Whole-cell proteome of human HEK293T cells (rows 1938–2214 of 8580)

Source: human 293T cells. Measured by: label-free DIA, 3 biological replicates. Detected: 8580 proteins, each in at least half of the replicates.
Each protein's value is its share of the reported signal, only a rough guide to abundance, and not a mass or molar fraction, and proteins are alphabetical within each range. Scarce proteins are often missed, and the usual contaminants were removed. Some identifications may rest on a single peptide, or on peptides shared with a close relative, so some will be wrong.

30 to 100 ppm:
Aladin (AAAS); Alpha- and gamma-adaptin-binding protein p34 (AAGAB); ATP-dependent translocase ABCB1 (ABCB1); Malonate--CoA ligase ACSF3, mitochondrial (ACSF3); Actin-related protein 8 (ACTR8); Proteasomal ubiquitin receptor ADRM1 (ADRM1); Cytosolic carboxypeptidase 4 (AGBL1); Arf-GAP domain and FG repeat-containing protein 1 (AGFG1); Glycogen debranching enzyme (AGL); A-kinase anchor protein 8-like (AKAP8L); Retinal dehydrogenase 2 (ALDH1A2); AMMECR1-like protein (AMMECR1L); AP-2 complex subunit alpha-1 (AP2A1); AP-2 complex subunit mu (AP2M1); AP-3 complex subunit sigma-1 (AP3S1); Amyloid beta precursor like protein 2 (APLP2); ADP-ribosylation factor 5 (ARF5); ADP-ribosylation factor GTPase-activating protein 2 (ARFGAP2); Armadillo repeat-containing protein 6 (ARMC6); Copper transport protein ATOX1 (ATOX1); Plasma membrane calcium-transporting ATPase 1 (ATP2B1); ATP synthase peripheral stalk subunit F6, mitochondrial (ATP5PF); V-type proton ATPase 116 kDa subunit a 1 (ATP6V0A1).
V-type proton ATPase subunit H (ATP6V1H); ATP synthase mitochondrial F1 complex assembly factor 1 (ATPAF1); BAG family molecular chaperone regulator 1 (BAG1); Bcl-2-like protein 13 (BCL2L13); Uncharacterized protein C11orf98 (C11orf98); Caspase-6 (CASP6); Caspase-7 (CASP7); Coiled-coil domain-containing protein 43 (CCDC43); Parafibromin (CDC73); CCAAT/enhancer-binding protein zeta (CEBPZ); Centrosomal protein of 170 kDa (CEP170); Coiled-coil-helix-coiled-coil-helix domain-containing protein 2 (CHCHD2); Chromodomain-helicase-DNA-binding protein 1 (CHD1); CCR4-NOT transcription complex subunit 8 (CNOT8); Conserved oligomeric Golgi complex subunit 8 (COG8); Coilin (COIL); COP9 signalosome complex subunit 5 (COPS5); Cathepsin B (CTSB); Protein CUSTOS (CUSTOS); DDB1- and CUL4-associated factor 7 (DCAF7); Dynactin subunit 3 (DCTN3); DDRGK domain-containing protein 1 (DDRGK1); Probable ATP-dependent RNA helicase DDX49 (DDX49).
2,4-dienoyl-CoA reductase [(3E)-enoyl-CoA-producing], mitochondrial (DECR1); Derlin-1 (DERL1); 7-dehydrocholesterol reductase (DHCR7); ATP-dependent RNA helicase DHX29 (DHX29); ATP-dependent DNA/RNA helicase DHX36 (DHX36); Probable ATP-dependent RNA helicase DHX37 (DHX37); DnaJ homolog subfamily A member 4 (DNAJA4); DnaJ homolog subfamily C member 21 (DNAJC21); DNL-type zinc finger protein (DNLZ); Dedicator of cytokinesis protein 4 (DOCK4); Dihydropyrimidinase-related protein 2 (DPYSL2); Protein Dr1 (DR1); Desmocollin-2 (DSC2); Destrin (DSTN); Dymeclin (DYM); Proteasome adapter and scaffold protein ECM29 (ECPAS); EF-hand domain-containing protein D2 (EFHD2); Translation initiation factor eIF2B subunit alpha (EIF2B1); Translation initiation factor eIF2B subunit delta (EIF2B4); Eukaryotic translation initiation factor 2D (EIF2D); Eukaryotic translation initiation factor 3 subunit J (EIF3J); ER membrane protein complex subunit 8 (EMC8); Epidermal growth factor receptor substrate 15-like 1 (EPS15L1).
ESF1 homolog (ESF1); Ena/VASP-like protein (EVL); Exosome complex component CSL4 (EXOSC1); Exosome complex component RRP42 (EXOSC7); Exosome complex component RRP45 (EXOSC9); Fumarylacetoacetase (FAH); Protein FAM98A (FAM98A); Squalene synthase (FDFT1); Pre-mRNA 3'-end-processing factor FIP1 (FIP1L1); Fibronectin type III and SPRY domain-containing protein 1 (FSD1); Frataxin, mitochondrial (FXN); Grancalcin (GCA); Intron Large complex component GCFC2 (GCFC2); Gem-associated protein 4 (GEMIN4); Gamma-glutamylcyclotransferase (GGCT); Glutaminase kidney isoform, mitochondrial (GLS); Geminin (GMNN); Nucleolar GTP-binding protein 2 (GNL2); Glucosamine-6-phosphate deaminase 1 (GNPDA1); G patch domain-containing protein 4 (GPATCH4); Gephyrin (GPHN); G-patch domain and KOW motifs-containing protein (GPKOW); G-protein coupled receptor-associated sorting protein 2 (GPRASP2).
Glutathione S-transferase kappa 1 (GSTK1); General transcription factor 3C polypeptide 1 (GTF3C1); General transcription factor 3C polypeptide 2 (GTF3C2); Histone H1.10 (H1-10); 2-hydroxyacyl-CoA lyase 1 (HACL1); Hydroxyacylglutathione hydrolase, mitochondrial (HAGH); HAUS augmin-like complex subunit 8 (HAUS8); HBS1-like protein (HBS1L); Haloacid dehalogenase-like hydrolase domain-containing 5 (HDHD5); E3 ubiquitin-protein ligase HECTD1 (HECTD1); Protein HEXIM1 (HEXIM1); Protein HGH1 homolog (HGH1); 3-hydroxyisobutyryl-CoA hydrolase, mitochondrial (HIBCH); HLA class I histocompatibility antigen, A alpha chain (HLA-A); Iron-sulfur cluster assembly factor IBA57, mitochondrial (IBA57); Isocitrate dehydrogenase [NAD] subunit beta, mitochondrial (IDH3B); Cation-independent mannose-6-phosphate receptor (IGF2R); U3 small nucleolar ribonucleoprotein protein IMP4 (IMP4); Inner centromere protein (INCENP); Integrator complex subunit 2 (INTS2); Importin-11 (IPO11); Lysine-specific demethylase 4A (KDM4A); Kinesin-like protein KIF1A (KIF1A).
Kinesin-like protein KIF23 (KIF23); Importin subunit alpha-5 (KPNA1); Protein KTI12 homolog (KTI12); Endoribonuclease LACTB2 (LACTB2); La-related protein 4 (LARP4); Lon protease homolog, mitochondrial (LONP1); Leucine-rich repeat and calponin homology domain-containing protein 2 (LRCH2); Protein LSM14 homolog B (LSM14B); Alpha-mannosidase 2C1 (MAN2C1); Dual specificity mitogen-activated protein kinase kinase 4 (MAP2K4); Mitogen-activated protein kinase 3 (MAPK3); Mitochondrial antiviral-signaling protein (MAVS); Methylcrotonoyl-CoA carboxylase beta chain, mitochondrial (MCCC2); Mediator of RNA polymerase II transcription subunit 30 (MED30); 7SK snRNA methylphosphate capping enzyme (MEPCE); tRNA (guanine-N(7)-)-methyltransferase (METTL1); Microfibrillar-associated protein 1 (MFAP1); Mitochondrial intermediate peptidase (MIPEP); DNA-3-methyladenine glycosylase (MPG); Myosin phosphatase Rho-interacting protein (MPRIP); Large ribosomal subunit protein uL18m (MRPL18); Large ribosomal subunit protein mL40 (MRPL40); Large ribosomal subunit protein uL29m (MRPL47).
Small ribosomal subunit protein uS10m (MRPS10); Small ribosomal subunit protein bS16m (MRPS16); Small ribosomal subunit protein mS22 (MRPS22); Small ribosomal subunit protein uS9m (MRPS9); DNA mismatch repair protein Msh2 (MSH2); Metastasis-associated protein MTA1 (MTA1); Mitochondrial carrier homolog 1 (MTCH1); Mitochondrial transcription rescue factor 1 (MTRES1); NEDD4-binding protein 2-like 2 (N4BP2L2); BOS complex subunit NCLN (NCLN); Protein NDRG3 (NDRG3); NADH dehydrogenase [ubiquinone] 1 alpha subcomplex subunit 10, mitochondrial (NDUFA10); NADH dehydrogenase [ubiquinone] 1 subunit C2 (NDUFC2); NADH dehydrogenase [ubiquinone] iron-sulfur protein 2, mitochondrial (NDUFS2); RNA-binding protein NOB1 (NOB1); Nucleolar complex protein 4 homolog (NOC4L); Nucleolar protein 10 (NOL10); Nucleolar protein 11 (NOL11); NPC intracellular cholesterol transporter 2 (NPC2); Histone-lysine N-methyltransferase NSD2 (NSD2); Cytosolic Fe-S cluster assembly factor NUBP2 (NUBP2); FMR1-interacting protein NUFIP2 (NUFIP2); Nucleoporin p58/p45 (NUP58).
Nuclear pore complex protein Nup85 (NUP85); Nuclear RNA export factor 1 (NXF1); OCIA domain-containing protein 1 (OCIAD1); Opioid growth factor receptor (OGFR); Origin recognition complex subunit 4 (ORC4); Oligosaccharyltransferase complex subunit OSTC (OSTC); PRKC apoptosis WT1 regulator protein (PAWR); Pyruvate dehydrogenase protein X component, mitochondrial (PDHX); PDZ and LIM domain protein 1 (PDLIM1); Sister chromatid cohesion protein PDS5 homolog A (PDS5A); Chronophin (PDXP); ATP-dependent 6-phosphofructokinase, liver type (PFKL); Phosphopentomutase (PGM2); Phosphoacetylglucosamine mutase (PGM3); Phosphorylated adapter RNA export protein (PHAX); 14 kDa phosphohistidine phosphatase (PHPT1); 1-phosphatidylinositol 4,5-bisphosphate phosphodiesterase gamma-1 (PLCG1); Pyridoxine-5'-phosphate oxidase (PNPO); DNA polymerase epsilon subunit 3 (POLE3); DNA-directed RNA polymerase I subunit RPA1 (POLR1A); DNA-directed RNA polymerase II subunit RPB7 (POLR2G); DNA-directed RNA polymerase II subunit RPB9 (POLR2I); Ribonucleases P/MRP protein subunit POP1 (POP1).
Peptidyl-prolyl cis-trans isomerase G (PPIG); Serine/threonine-protein phosphatase 1 regulatory subunit 10 (PPP1R10); Serine/threonine-protein phosphatase 2A 65 kDa regulatory subunit A beta isoform (PPP2R1B); Protein phosphatase 3 catalytic subunit alpha (PPP3CA); Proline-rich protein PRCC (PRCC); DNA primase small subunit (PRIM1); cAMP-dependent protein kinase catalytic subunit beta (PRKACB); Protein PRRC1 (PRRC1); PSME3-interacting protein (PSME3IP1); Proteasome assembly chaperone 1 (PSMG1); Parathymosin (PTMS); Tyrosine-protein phosphatase non-receptor type 23 (PTPN23); Putative peptidyl-tRNA hydrolase PTRHD1 (PTRHD1); Transcriptional activator protein Pur-alpha (PURA); PX domain-containing protein kinase-like protein (PXK); Glycogen phosphorylase, liver form (PYGL); Ras-related protein Rab-21 (RAB21); Guanine nucleotide exchange factor MSS4 (RABIF); RNA-binding protein 15 (RBM15); ATP-dependent DNA helicase Q1 (RECQL); Protein RER1 (RER1); Replication factor C subunit 3 (RFC3); E3 ubiquitin-protein ligase BRE1A (RNF20).
RNA-binding protein RO60 (RO60); Rho-associated protein kinase 2 (ROCK2); Ribonuclease P protein subunit p25-like protein (RPP25L); Protein SAAL1 (SAAL1); Small COPII coat GTPase SAR1A (SAR1A); SR-related and CTD-associated factor 4 (SCAF4); Secretory carrier-associated membrane protein 4 (SCAMP4); Saccharopine dehydrogenase-like oxidoreductase (SCCPDH); Protein scribble homolog (SCRIB); Protein SDA1 homolog (SDAD1); Vesicle-trafficking protein SEC22b (SEC22B); Nucleoporin SEH1 (SEH1L); Sedoheptulokinase (SHPK); Protein SHQ1 homolog (SHQ1); Electrogenic aspartate/glutamate antiporter SLC25A13, mitochondrial (SLC25A13); SLC35A4 upstream open reading frame protein (SLC35A4); High affinity cationic amino acid transporter 1 (SLC7A1); Ribosome biogenesis protein SLX9 homolog (SLX9); SWI/SNF-related matrix-associated actin-dependent regulator of chromatin subfamily E member 1 (SMARCE1); Sphingomyelin phosphodiesterase 4 (SMPD4); Sorting nexin-17 (SNX17); Cytospin-B (SPECC1); Serine palmitoyltransferase 1 (SPTLC1).
Splicing regulatory glutamine/lysine-rich protein 1 (SREK1); Signal recognition particle 19 kDa protein (SRP19); Cohesin subunit SA-2 (STAG2); Signal transducing adapter molecule 1 (STAM); Stomatin (STOM); Syntaxin-binding protein 5 (STXBP5); Succinate--CoA ligase [GDP-forming] subunit beta, mitochondrial (SUCLG2); Synaptogyrin-2 (SYNGR2); Tubulin-specific chaperone D (TBCD); Tubulin-specific chaperone E (TBCE); Transducin beta-like protein 3 (TBL3); TRPM8 channel-associated factor 1 (TCAF1); Telomeric repeat-binding factor 2-interacting protein 1 (TERF2IP); THO complex subunit 6 (THOC6); Mitochondrial import inner membrane translocase subunit Tim10 (TIMM10); Transducin-like enhancer protein 3 (TLE3); Tensin-1 (TNS1); TOX high mobility group box family member 4 (TOX4); T-cell receptor-associated transmembrane adapter 1 (TRAT1); Activating signal cointegrator 1 (TRIP4); Pre-rRNA-processing protein TSR2 homolog (TSR2); Gamma-tubulin complex component 2 (TUBGCP2); NEDD8-activating enzyme E1 catalytic subunit (UBA3).
Ubiquitin-conjugating enzyme E2 D1 (UBE2D1/UBE2D4); Ubiquitin domain-containing protein UBFD1 (UBFD1); Ubiquitin-like protein 4A (UBL4A); Ubiquitin-fold modifier 1 (UFM1); UDP-glucose 6-dehydrogenase (UGDH); UTP--glucose-1-phosphate uridylyltransferase (UGP2); Regulator of nonsense transcripts 2 (UPF2); Ubiquitin carboxyl-terminal hydrolase 24 (USP24); Ubiquitin carboxyl-terminal hydrolase 9Y (USP9Y); Small subunit processome component 20 homolog (UTP20); Vesicle-associated membrane protein 7 (VAMP7); Guanine nucleotide exchange factor VAV2 (VAV2); Protein N-lysine methyltransferase METTL21D (VCPKMT); Vacuolar ATPase assembly integral membrane protein VMA21 (VMA21); WD repeat-containing protein 74 (WDR74); WD repeat-containing protein 81 (WDR81); Pre-mRNA-splicing regulator WTAP (WTAP); Xaa-Pro aminopeptidase 1 (XPNPEP1); Exportin-5 (XPO5); Tyrosine-protein kinase ZAP-70 (ZAP70); Zinc finger protein 219 (ZNF219); Zinc finger protein 706 (ZNF706); Zinc finger protein ZPR1 (ZPR1).
Outer kinetochore KNL1 complex subunit ZWINT (ZWINT).